## moeB – Molybdopterin-synthase adenylyltransferase, Escherichia coli

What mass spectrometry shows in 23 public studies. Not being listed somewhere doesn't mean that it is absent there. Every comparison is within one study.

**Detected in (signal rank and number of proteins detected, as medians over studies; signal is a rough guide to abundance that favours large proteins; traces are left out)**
- biofilm [#1200 of 2400 (1 study)]
- cultured cells [#1200 of 2200 (17 studies, middle half 1100 to 1400)]
- cultured cells (Escherichia coli with Escherichia phage hildybeyeler) [#1600 of 2400 (1 study)]
- cultured cells (Escherichia coli with Escherichia virus T7) [#1900 of 2700 (1 study)]

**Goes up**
- valine added vs no addition, editing-deficient IleRS [Escherichia coli K-12 cells]: 1.7-fold (n=4)
- periplasmic hGH production (OmpA signal peptide) vs empty vector [Escherichia coli W3110 Δrha cells carrying a rhamnose-inducible expression vector, grown in LB]: 1.8-fold (n=3)
- EPEC-1 infection (2 h) vs uninfected [human SNU-C5 colorectal cancer cells]: 7.2-fold (n=2)
- EPEC-1 TirAA infection (2 h) vs uninfected [human SNU-C5 colorectal cancer cells]: 8.5-fold (n=2)